# EML1, Protein EMSY-LIKE 1 in Arabidopsis thaliana

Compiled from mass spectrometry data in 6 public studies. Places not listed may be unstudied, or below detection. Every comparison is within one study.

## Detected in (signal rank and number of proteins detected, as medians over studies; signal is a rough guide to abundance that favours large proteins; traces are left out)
* seed	#3700 of 7800 (1 study)
* whole plant	#4100 of 8500 (2 studies, 3800 to 4300)
* seedling	#3800 of 6300 (2 studies, 3300 to 4200)

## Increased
* Arabidopsis thaliana plants | nitrogen starvation vs control with nitrogen, in atg5 knockout | quantified only in atg5 N starvation (n=4)

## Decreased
* Arabidopsis thaliana plants | nitrogen starvation vs control with nitrogen, in atg7 knockout | 2.3-fold (n=4)
* Arabidopsis thaliana plants | nitrogen starvation vs control with nitrogen, in atg8 nine-gene mutant | 1.8-fold (n=4)

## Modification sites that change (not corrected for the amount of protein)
* S90 phosphorylation (Q9C7C4): Arabidopsis thaliana suspension cell cultures | phosphate vs phosphate-starved | quantified only in phosphate (n=4)